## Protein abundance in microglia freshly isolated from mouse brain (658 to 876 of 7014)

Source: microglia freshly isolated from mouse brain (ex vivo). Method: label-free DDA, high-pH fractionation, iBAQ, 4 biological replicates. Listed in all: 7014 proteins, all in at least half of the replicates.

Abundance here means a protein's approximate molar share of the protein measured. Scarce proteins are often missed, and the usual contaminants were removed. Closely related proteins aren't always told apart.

rank	gene	protein_id	protein_name	share (%)
658	Stx7	O70439	Syntaxin-7	0.013
659	Picalm	Q7M6Y3	Phosphatidylinositol-binding clathrin assembly protein	0.013
660	Camk1	Q91YS8	Calcium/calmodulin-dependent protein kinase type 1	0.013
661	Ppp2r1a	Q76MZ3	Serine/threonine-protein phosphatase 2A 65 kDa regulatory subunit A alpha isoform	0.013
662	Sf3a3	Q9D554	Splicing factor 3A subunit 3	0.013
663	Eif4a2	P10630	Eukaryotic initiation factor 4A-II	0.013
664	Idh3a	Q9D6R2	Isocitrate dehydrogenase [NAD] subunit alpha, mitochondrial	0.013
665	Fabp7	P51880	Fatty acid-binding protein, brain	0.013
666	G6pdx	Q00612	Glucose-6-phosphate 1-dehydrogenase X	0.013
667	Ppm1g	Q61074	Protein phosphatase 1G	0.013
668	Snx12	O70493	Sorting nexin-12	0.013
669	Gpd1l	Q3ULJ0	Glycerol-3-phosphate dehydrogenase 1-like protein	0.013
670	Sod2	P09671	Superoxide dismutase [Mn], mitochondrial	0.013
671	Pea15	Q62048	Astrocytic phosphoprotein PEA-15	0.013
672	Rida	P52760	2-iminobutanoate/2-iminopropanoate deaminase	0.013
673	Top1	Q04750	DNA topoisomerase 1	0.013
674	Glo1	Q9CPU0	Lactoylglutathione lyase	0.013
675	C1qa	P98086	Complement C1q subcomponent subunit A	0.013
676	Atp5mj	P56379	ATP synthase F(0) complex subunit j, mitochondrial	0.013
677	Bri3bp	Q8BXV2	BRI3-binding protein	0.013
678	Ppil1	Q9D0W5	Peptidyl-prolyl cis-trans isomerase-like 1	0.013
679	Glyr1	Q922P9	Cytokine-like nuclear factor N-PAC	0.013
680	Psat1	Q99K85	Phosphoserine aminotransferase	0.013
681	Psmc1	P62192	26S proteasome regulatory subunit 4	0.013
682	Sf3b6	P59708	Splicing factor 3B subunit 6	0.013
683	Pspc1	Q8R326	Paraspeckle component 1	0.013
684	Slc1a2	P43006	Excitatory amino acid transporter 2	0.013
685	Ca1	P13634	Carbonic anhydrase 1	0.013
686	Ctsl	P06797	Procathepsin L	0.013
687	Znf512	Q69Z99	Zinc finger protein 512	0.013
688	Pa2g4	P50580	Proliferation-associated protein 2G4	0.013
689	Atp2a2	O55143	Sarcoplasmic/endoplasmic reticulum calcium ATPase 2	0.013
690	Elob	P62869	Elongin-B	0.013
691	Hnrnpll	Q921F4	Heterogeneous nuclear ribonucleoprotein L-like	0.013
692	Rab10	P61027	Ras-related protein Rab-10	0.013
693	Exosc6	Q8BTW3	Exosome complex component MTR3	0.013
694	Rbx1	P62878	E3 ubiquitin-protein ligase RBX1	0.013
695	Acat1	Q8QZT1	Acetyl-CoA acetyltransferase, mitochondrial	0.013
696	Tmem109	Q3UBX0	Voltage-gated monoatomic cation channel TMEM109	0.013
697	Mbnl1	Q9JKP5	Muscleblind-like protein 1	0.012
698	Ranbp1	P34022	Ran-specific GTPase-activating protein	0.012
699	Ddx21	Q9JIK5	Nucleolar RNA helicase 2	0.012
700	Cryba4	Q9JJV0	Beta-crystallin A4	0.012
701	Hcfc1	Q61191	Host cell factor 1	0.012
702	Phb1	P67778	Prohibitin 1	0.012
703	Rbm25	B2RY56	RNA-binding protein 25	0.012
704	Srp14	P16254	Signal recognition particle 14 kDa protein	0.012
705	Arsb	P50429	Arylsulfatase B	0.012
706	Dld	O08749	Dihydrolipoyl dehydrogenase, mitochondrial	0.012
707	C2cd2l	Q80X80	Phospholipid transfer protein C2CD2L	0.012
708	Hnrnph2	P70333	Heterogeneous nuclear ribonucleoprotein H2	0.012
709	Eif2s1	Q6ZWX6	Eukaryotic translation initiation factor 2 subunit 1	0.012
710	Cryz	P47199	Quinone oxidoreductase	0.012
711	Cct4	P80315	T-complex protein 1 subunit delta	0.012
712	Phyhd1	Q9DB26	Phytanoyl-CoA dioxygenase domain-containing protein 1	0.012
713	Cisd1	Q91WS0	CDGSH iron-sulfur domain-containing protein 1	0.012
714	Eif1a	Q60872	Eukaryotic translation initiation factor 1A	0.012
715	Ganab	Q8BHN3	Neutral alpha-glucosidase AB	0.012
716	Ruvbl1	P60122	RuvB-like 1	0.012
717	Nucb1	Q02819	Nucleobindin-1	0.012
718	Eif4h	Q9WUK2	Eukaryotic translation initiation factor 4H	0.012
719	Manf	Q9CXI5	Mesencephalic astrocyte-derived neurotrophic factor	0.012
720	Arl6ip5	Q8R5J9	PRA1 family protein 3	0.012
721	Psmd11	Q8BG32	26S proteasome non-ATPase regulatory subunit 11	0.012
722	Syncrip	Q7TMK9	Heterogeneous nuclear ribonucleoprotein Q	0.012
723	Anxa7	Q07076	Annexin A7	0.012
724	Psmb9	P28076	Proteasome subunit beta type-9	0.012
725	Psmc2	P46471	26S proteasome regulatory subunit 7	0.012
726	Cct3	P80318	T-complex protein 1 subunit gamma	0.012
727	Vav1	P27870	Proto-oncogene vav	0.012
728	Sap18	O55128	Histone deacetylase complex subunit SAP18	0.012
729	Actl6a	Q9Z2N8	Actin-like protein 6A	0.012
730	Stip1	Q60864	Stress-induced-phosphoprotein 1	0.012
731	Cct6a	P80317	T-complex protein 1 subunit zeta	0.012
732	Prdx3	P20108	Thioredoxin-dependent peroxide reductase, mitochondrial	0.012
733	Nek7	Q9ES74	Serine/threonine-protein kinase Nek7	0.012
734	Spcs1	Q9D958	Signal peptidase complex subunit 1	0.012
735	Hpgds	Q9JHF7	Hematopoietic prostaglandin D synthase	0.012
736	Lrrc59	Q922Q8	Leucine-rich repeat-containing protein 59	0.012
737	Mob1a	Q921Y0	MOB kinase activator 1A	0.012
738	Mobp	Q9D2P8	Myelin-associated oligodendrocyte basic protein	0.012
739	Ybx1	P62960	Y-box-binding protein 1	0.012
740	Txnl1	Q8CDN6	Thioredoxin-like protein 1	0.012
741	Scp2	P32020	Sterol carrier protein 2	0.012
742	Renbp	P82343	N-acylglucosamine 2-epimerase	0.012
743	Supt4h1b/Supt4h1a	Q9Z199	Transcription elongation factor SPT4-B	0.012
744	Pqbp1	Q91VJ5	Polyglutamine-binding protein 1	0.012
745	Tubb2a	Q7TMM9	Tubulin beta-2A chain	0.011
746	Bacc1	Q9DCT6	BPTF-associated chromatin complex component 1	0.011
747	RTRAF	Q9CQE8	RNA transcription, translation and transport factor protein	0.011
748	Cct7	P80313	T-complex protein 1 subunit eta	0.011
749	Pgrmc1	O55022	Membrane-associated progesterone receptor component 1	0.011
750	Gmfb	Q9CQI3	Glia maturation factor beta	0.011
751	Bpnt1	Q9Z0S1	3'(2'),5'-bisphosphate nucleotidase 1	0.011
752	Hnrnph3	D3Z3N4	Heterogeneous nuclear ribonucleoprotein H3	0.011
753	Golm1	Q91XA2	Golgi membrane protein 1	0.011
754	Smarca5	Q91ZW3	SWI/SNF-related matrix-associated actin-dependent regulator of chromatin subfamily A member 5	0.011
755	Atp5mf	P56135	ATP synthase F(0) complex subunit f, mitochondrial	0.011
756	Psmc5	P62196	26S proteasome regulatory subunit 8	0.011
757	Pitpna	P53810	Phosphatidylinositol transfer protein alpha isoform	0.011
758	Rnpep	Q8VCT3	Aminopeptidase B	0.011
759	Cct5	P80316	T-complex protein 1 subunit epsilon	0.011
760	Eif1	P48024	Eukaryotic translation initiation factor 1	0.011
761	Capza1	P47753	F-actin-capping protein subunit alpha-1	0.011
762	Mat2a	Q3THS6	S-adenosylmethionine synthase isoform type-2	0.011
763	Rap1gds1	E9Q912	Rap1 GTPase-GDP dissociation stimulator 1	0.011
764	Sart3	Q9JLI8	Spliceosome associated factor 3, U4/U6 recycling protein	0.011
765	Cd180	Q62192	CD180 antigen	0.011
766	Tpr	F6ZDS4	Nucleoprotein TPR	0.011
767	Ranbp3	Q9CT10	Ran-binding protein 3	0.011
768	Ppp1r7	Q3UM45	Protein phosphatase 1 regulatory subunit 7	0.011
769	Rprd1b	Q9CSU0	Regulation of nuclear pre-mRNA domain-containing protein 1B	0.011
770	Mta2	Q9R190	Metastasis-associated protein MTA2	0.011
771	Sord	Q64442	Sorbitol dehydrogenase	0.011
772	Nans	Q99J77	N-acetylneuraminate-9-phosphate synthase	0.011
773	Pgm2	Q7TSV4	Phosphopentomutase	0.011
774	Ehd4	Q9EQP2	EH domain-containing protein 4	0.011
775	Q9D937	Q9D937	Uncharacterized protein C11orf98 homolog	0.011
776	Tufm	Q8BFR5	Elongation factor Tu, mitochondrial	0.011
777	Lsm2	O35900	U6 snRNA-associated Sm-like protein LSm2	0.011
778	Pygb	Q8CI94	Glycogen phosphorylase, brain form	0.011
779	Sdhb	Q9CQA3	Succinate dehydrogenase [ubiquinone] iron-sulfur subunit, mitochondrial	0.011
780	Tm9sf2	P58021	Transmembrane 9 superfamily member 2	0.011
781	Bud31	Q6PGH1	Protein BUD31 homolog	0.011
782	Naga	Q9QWR8	Alpha-N-acetylgalactosaminidase	0.01
783	Sumo1	P63166	Small ubiquitin-related modifier 1	0.01
784	Myef2	Q8C854	Myelin expression factor 2	0.01
785	Ik	Q9Z1M8	Protein Red	0.01
786	Psmd3	P14685	26S proteasome non-ATPase regulatory subunit 3	0.01
787	Pafah1b2	Q61206	Platelet-activating factor acetylhydrolase IB subunit alpha2	0.01
788	Lxn	P70202	Latexin	0.01
789	Serf2	P84102	Small EDRK-rich factor 2	0.01
790	Ncf1	Q09014	Neutrophil cytosol factor 1	0.01
791	Tmem33	Q9CR67	Transmembrane protein 33	0.01
792	Khdrbs3	Q9R226	KH domain-containing, RNA-binding, signal transduction-associated protein 3	0.01
793	Anxa6	P14824	Annexin A6	0.01
794	Rae1	Q8C570	mRNA export factor	0.01
795	Trir	Q9D735	Telomerase RNA component interacting RNase	0.01
796	Rangap1	P46061	Ran GTPase-activating protein 1	0.01
797	Dnm2	P39054	Dynamin-2	0.01
798	Glrx	Q9QUH0	Glutaredoxin-1	0.01
799	Chd4	Q6PDQ2	Chromodomain-helicase-DNA-binding protein 4	0.01
800	Snrnp200	Q6P4T2	U5 small nuclear ribonucleoprotein 200 kDa helicase	0.01
801	Prpf8	Q99PV0	Pre-mRNA-processing-splicing factor 8	0.01
802	Syngr2	O55101	Synaptogyrin-2	0.01
803	Sephs1	Q8BH69	Selenide, water dikinase 1	0.01
804	Ptgr2	Q8VDQ1	Prostaglandin reductase 2	0.01
805	Rad21	Q61550	Double-strand-break repair protein rad21 homolog	0.01
806	Tcof1	O08784	Treacle protein	0.01
807	Vasp	P70460	Vasodilator-stimulated phosphoprotein	0.01
808	Septin7	O55131	Septin-7	0.0099
809	Q80X32	Q80X32	UPF0461 protein C5orf24 homolog	0.0099
810	Dhrs1	Q99L04	Dehydrogenase/reductase SDR family member 1	0.0099
811	Cd9	P40240	CD9 antigen	0.0099
812	Aldh3a2	P47740	Aldehyde dehydrogenase family 3 member A2	0.0099
813	Ubtf	P25976	Nucleolar transcription factor 1	0.0099
814	Dr1	Q91WV0	Protein Dr1	0.0099
815	Eif4e	P63073	Eukaryotic translation initiation factor 4E	0.0098
816	Nmt1	O70310	Glycylpeptide N-tetradecanoyltransferase 1	0.0098
817	Rad23b	P54728	UV excision repair protein RAD23 homolog B	0.0098
818	Gtf2i	Q9ESZ8	General transcription factor II-I	0.0098
819	Ndufs6	P52503	NADH dehydrogenase [ubiquinone] iron-sulfur protein 6, mitochondrial	0.0098
820	Smu1	Q3UKJ7	WD40 repeat-containing protein SMU1	0.0098
821	Acadm	P45952	Medium-chain specific acyl-CoA dehydrogenase, mitochondrial	0.0097
822	Dars1	Q922B2	Aspartate--tRNA ligase, cytoplasmic	0.0097
823	Safb2	Q80YR5	Scaffold attachment factor B2	0.0097
824	Fkbp5	Q64378	Peptidyl-prolyl cis-trans isomerase FKBP5	0.0097
825	Ccdc47	Q9D024	PAT complex subunit CCDC47	0.0097
826	Mybbp1a	Q7TPV4	Myb-binding protein 1A	0.0097
827	Psmd2	Q8VDM4	26S proteasome non-ATPase regulatory subunit 2	0.0097
828	Lsp1	P19973	Lymphocyte-specific protein 1	0.0096
829	Psmd13	Q9WVJ2	26S proteasome non-ATPase regulatory subunit 13	0.0096
830	Slc3a2	P10852	Amino acid transporter heavy chain SLC3A2	0.0096
831	Arglu1	Q3UL36	Arginine and glutamate-rich protein 1	0.0096
832	Tgm2	P21981	Protein-glutamine gamma-glutamyltransferase 2	0.0096
833	Hmox2	O70252	Heme oxygenase 2	0.0096
834	Hsd17b12	O70503	Very-long-chain 3-oxoacyl-CoA reductase	0.0096
835	Immt	Q8CAQ8	MICOS complex subunit Mic60	0.0096
836	Pak2	Q8CIN4	Serine/threonine-protein kinase PAK 2	0.0095
837	M6pr	P24668	Cation-dependent mannose-6-phosphate receptor	0.0095
838	Pdap1	Q3UHX2	28 kDa heat- and acid-stable phosphoprotein	0.0095
839	Ptpa	P58389	Serine/threonine-protein phosphatase 2A activator	0.0095
840	Snx18	Q91ZR2	Sorting nexin-18	0.0095
841	Psmc4	P54775	26S proteasome regulatory subunit 6B	0.0094
842	Mtpn	P62774	Myotrophin	0.0094
843	Ube2m	P61082	NEDD8-conjugating enzyme Ubc12	0.0094
844	Psmd12	Q9D8W5	26S proteasome non-ATPase regulatory subunit 12	0.0094
845	Ubxn1	Q922Y1	UBX domain-containing protein 1	0.0094
846	Fgd2	Q8BY35	FYVE, RhoGEF and PH domain-containing protein 2	0.0093
847	Supt5h	O55201	Transcription elongation factor SPT5	0.0093
848	Snx2	Q9CWK8	Sorting nexin-2	0.0093
849	Anxa4	P97429	Annexin A4	0.0093
850	Asph	Q8BSY0	Aspartyl/asparaginyl beta-hydroxylase	0.0093
851	Ap2b1	Q9DBG3	AP-2 complex subunit beta	0.0093
852	Pgm1	Q9D0F9	Phosphoglucomutase-1	0.0093
853	Tmed7	D3YZZ5	Transmembrane emp24 domain-containing protein 7	0.0093
854	Nfya	P23708	Nuclear transcription factor Y subunit alpha	0.0093
855	Fam98b	Q80VD1	Protein FAM98B	0.0092
856	Ddx46	Q569Z5	Probable ATP-dependent RNA helicase DDX46	0.0092
857	Polr2e	Q80UW8	DNA-directed RNA polymerases I, II, and III subunit RPABC1	0.0092
858	Btf3l4	Q9CQH7	Transcription factor BTF3 homolog 4	0.0092
859	Uqcrh	P99028	Cytochrome b-c1 complex subunit 6, mitochondrial	0.0092
860	Mog	Q61885	Myelin-oligodendrocyte glycoprotein	0.0091
861	Scarb2	O35114	Lysosome membrane protein 2	0.0091
862	Septin2	P42208	Septin-2	0.0091
863	Vta1	Q9CR26	Vacuolar protein sorting-associated protein VTA1 homolog	0.009
864	Nhp2	Q9CRB2	H/ACA ribonucleoprotein complex subunit 2	0.009
865	Pabpn1	Q8CCS6	Polyadenylate-binding protein 2	0.009
866	Apbb1ip	Q8R5A3	Amyloid beta A4 precursor protein-binding family B member 1-interacting protein	0.009
867	Acin1	Q9JIX8	Apoptotic chromatin condensation inducer in the nucleus	0.009
868	Snw1	Q9CSN1	SNW domain-containing protein 1	0.009
869	Snx5	Q9D8U8	Sorting nexin-5	0.009
870	Nudt16l1	Q8VHN8	Tudor-interacting repair regulator protein	0.0089
871	Map2k1	P31938	Dual specificity mitogen-activated protein kinase kinase 1	0.0089
872	Ndufa7	Q9Z1P6	NADH dehydrogenase [ubiquinone] 1 alpha subcomplex subunit 7	0.0089
873	Tbca	P48428	Tubulin-specific chaperone A	0.0089
874	Cse1l	Q9ERK4	Exportin-2	0.0089
875	Eci1	P42125	Enoyl-CoA delta isomerase 1, mitochondrial	0.0088
876	Hsd17b10	O08756	3-hydroxyacyl-CoA dehydrogenase type-2	0.0088